# CCM1, Mitochondrial 15S rRNA processing factor CCM1 in Saccharomyces cerevisiae

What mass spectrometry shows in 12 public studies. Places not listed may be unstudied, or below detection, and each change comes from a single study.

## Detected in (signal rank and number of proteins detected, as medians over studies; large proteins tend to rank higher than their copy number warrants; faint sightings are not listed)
- cultured cells [rank 2300 of 4100 (6 studies, 1800 to 3300)]

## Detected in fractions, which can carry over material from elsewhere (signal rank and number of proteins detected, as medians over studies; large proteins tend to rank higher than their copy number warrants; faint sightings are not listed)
- cultured cells, 3,000 g pellet [rank 140 of 3900 (1 study)]
- cultured cells, 1,000 g pellet [rank 160 of 3900 (1 study)]
- cultured cells, mitochondria [rank 240 of 2800 (3 studies, 190 to 1200)]
- cultured cells, 6,000 g pellet [rank 440 of 4000 (1 study)]

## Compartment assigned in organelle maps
- mitochondrion [yeast cells]

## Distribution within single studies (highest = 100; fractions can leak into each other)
- fractions of cultured cells: 3,000 g pellet 100, 1,000 g pellet 81, 6,000 g pellet 25

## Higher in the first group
- oleate vs glucose as carbon source [whole cells of Saccharomyces cerevisiae strain BY4741]: 2.5x (n=4)

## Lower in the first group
- nitrogen limitation (C/N 30) vs carbon limitation [Saccharomyces cerevisiae chemostat cultures at dilution rate 0.2 per hour]: 1.9x (n=2)
- nitrogen limitation (C/N 50) vs carbon limitation [Saccharomyces cerevisiae chemostat cultures at dilution rate 0.2 per hour]: 3x (n=2)
- nitrogen limitation (C/N 115) vs carbon limitation [Saccharomyces cerevisiae chemostat cultures at dilution rate 0.2 per hour]: 3.6x (n=2)

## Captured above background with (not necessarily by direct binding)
- FLAG-tagged Jlp2 pull-down vs HA-tagged Jlp2 control [anti-FLAG pull-downs from Saccharomyces cerevisiae cells]: 7.6x (n=4)
- DestniID-Odc1 proximity labeling vs empty-vector control [streptavidin pull-downs of desthiobiotin-labeled proteins from Saccharomyces cerevisiae cells]: 4.7x (n=3)